# hpo-29, N-alpha-acetyltransferase 16, NatA auxiliary subunit, Caenorhabditis elegans

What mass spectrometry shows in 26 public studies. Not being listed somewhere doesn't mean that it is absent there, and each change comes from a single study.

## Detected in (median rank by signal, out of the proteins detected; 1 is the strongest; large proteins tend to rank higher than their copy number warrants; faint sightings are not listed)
  young adult — rank 500 of 4900 (3 studies, 110 to 670)
  larva — rank 480 of 3300 (1 study)
  whole animal — rank 640 of 4700 (4 studies, 400 to 1200)
  embryo — rank 480 of 1900 (1 study)
  gonad — rank 600 of 2500 (1 study)
  dauer larva — rank 740 of 3100 (1 study)
  whole body — rank 1100 of 5100 (5 studies, 640 to 1400)
  whole organism — rank 1100 of 4100 (6 studies, 620 to 2100)
  intestine — rank 990 of 2100 (1 study)
  L4 larva — rank 930 of 1700 (1 study)
  adult worm — rank 1100 of 2100 (1 study)

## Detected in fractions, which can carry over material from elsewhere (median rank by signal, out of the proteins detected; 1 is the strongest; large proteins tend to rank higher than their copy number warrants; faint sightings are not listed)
  whole animal, insoluble fraction — rank 410 of 3900 (1 study)
  whole animal, polysomes — rank 470 of 2900 (1 study)
  whole-animal lysate, insoluble fraction — rank 720 of 2700 (1 study)

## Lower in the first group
  added Hsp17 vs no added chaperone, in soluble fraction of lysate from non-synchronized hsp-17 deletion Caenorhabditis elegans heated at 37 °C: 1.6× (n=4)
  added Sip1 vs no added chaperone, in soluble fraction of lysate from non-synchronized hsp-17 deletion Caenorhabditis elegans heated at 37 °C: 3.1× (n=4)
  day 5 vs day 1 of adulthood, wild type, in whole adult C. elegans worms: 1.9× (n=4)
  daf-2(e1370) vs wild type, both at day 15 of adulthood, in whole adult C. elegans worms: 2.6× (n=4)

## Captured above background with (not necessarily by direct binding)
  anti-Lys48-linked polyubiquitin IP vs anti-FLAG control IP, in immunoprecipitates from wild-type Caenorhabditis elegans at day 5 of adulthood: quantified only in K48 polyUb IP (n=3)
  Sip1 pull-down vs pre-immune serum control, at 20 °C, in antiserum co-immunoprecipitations from lysate of mixed-stage Caenorhabditis elegans worms: 21× (n=3)
  Hsp16.2 pull-down vs pre-immune serum control, at 20 °C, in antiserum co-immunoprecipitations from lysate of mixed-stage Caenorhabditis elegans worms: 26× (n=3)
  ENDU-2::EGFP pull-down vs control pull-down, in anti-GFP immunoprecipitates from Caenorhabditis elegans animals: quantified only in ENDU-2 IP (n=2)

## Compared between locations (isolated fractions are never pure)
  gonad vs intestine, single-worm tissue, in Caenorhabditis elegans: 2.4× higher (n=6)
  gonad vs intestine, tissue pooled from five worms, in Caenorhabditis elegans: 1.7× higher (n=4)
  gonad vs intestine, in Caenorhabditis elegans: 8.7× higher (n=3)